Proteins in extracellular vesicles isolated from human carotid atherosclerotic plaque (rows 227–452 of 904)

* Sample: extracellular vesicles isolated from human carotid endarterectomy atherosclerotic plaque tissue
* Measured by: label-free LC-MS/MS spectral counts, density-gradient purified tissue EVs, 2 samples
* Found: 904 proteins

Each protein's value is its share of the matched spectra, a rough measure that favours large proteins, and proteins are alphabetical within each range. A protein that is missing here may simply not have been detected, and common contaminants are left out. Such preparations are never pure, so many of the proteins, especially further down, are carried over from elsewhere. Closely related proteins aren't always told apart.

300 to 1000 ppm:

* A1BG
* ABCA8
* ACO2
* ACTR3
* ADH1B
* ADIPOQ
* AGT
* AHNAK2
* AHSG
* ALDH1A1
* ALDH1L1
* ALDH2
* AP2A2
* APMAP
* APOA2
* APOC3
* APOL1
* APPL2
* ARF1
* ARHGAP1
* ARHGDIA
* ASAH1
* ASPH
* ATP1A2
* ATP1B1
* ATP2A2
* ATP5F1B
* ATP6V0A1
* ATP6V0D1
* ATP6V1A
* ATP6V1B2
* AZGP1
* B2M
* BCAM
* BGN
* BLVRB
* BSG
* BST1
* C4B
* C6
* C8A
* CA2
* CALD1
* CALU
* CAND1
* CAPG
* CAPN2
* CAPZA1
* CAT
* CBR1
* CCT2
* CCT5
* CCT7
* CCT8
* CD14
* CD36
* CD9
* CDC42
* CES1
* CHMP2A
* CHMP4B
* CHST14
* CKAP4
* CKB
* CKM
* CLIC1
* CNTN1
* COL18A1
* CPNE1
* CPNE3
* CRTAC1
* CRYAB
* CTNNA1
* DCTN1
* DCTN2
* DPP4
* DSTN
* EDIL3
* EEF1G
* EEF2
* EFEMP1
* EHD1
* EMILIN1
* ENDOD1
* ENG
* ENO2
* ENPP1
* ENPP6
* ENTPD1
* EPB41L2
* EPB42
* ERLIN2
* ERP29
* FABP1
* FAM3C
* FBLN5
* FBN1
* FCGRT
* FERMT3
* FLNC
* FTL
* G6PD
* GANAB
* GDI1
* GGT5
* GNA11
* GNA13
* GNAI3
* GPNMB
* H2AC4/H2AC1
* HADHB
* HLA-DRB1
* HPX
* HSPA12A
* HSPA2
* HSPA4
* HYOU1
* ICAM1
* IDH1
* IGF2R
* IGFALS
* ILK
* ITGA2B
* ITGA6
* KCTD12
* KIF5B
* KPNB1
* LAMA4
* LDHB
* LGALS1
* LRG1
* LTA4H
* LYZ
* MAP1B
* MAP4
* MARCKSL1
* MDH1
* MFAP4
* MMP12
* MPO
* MRC1
* MYL9
* MYLK
* NAP1L4
* NAPA
* NDRG1
* NID1
* NPEPPS
* NRAS
* NRP1
* NUCB1
* OGN
* ORM1
* PARK7
* PARVA
* PCYOX1
* PDCD6
* PDIA4
* PDIA6
* PEBP1
* PECAM1
* PEF1
* PGAM1
* PGM1
* PLCD1
* PPIA
* PPP2R1A
* PRDX2
* PRDX4
* PRDX6
* PRELP
* PRKAR2A
* PRKCSH
* PROS1
* PSMB1
* PSME1
* PYGL
* RAB10
* RAB14
* RAB21
* RAB2A
* RAB34
* RAB8B
* RAP1A
* RAP2B
* RFTN1
* RHOA
* RPN2
* RTN4
* S100A10
* S100A4
* SCARB2
* SDCBP
* SELENBP1
* SEPTIN2
* SEPTIN7
* SERPIND1
* SERPINE2
* SERPING1
* SERPINH1
* SGCB
* SGCD
* SLC1A5
* SLC3A2
* SOD1
* SORT1
* SSPN
* STEAP4
* STX4
* STX7
* SUSD2
* TCP1
* TGFBI
* TGOLN2
* TKT
* TMED10
* TMEM43
* TMSB4X
* TPM1
* TYMP
* UGGT1
* VAMP2
* VPS35
* YWHAG
* YWHAH
* YWHAQ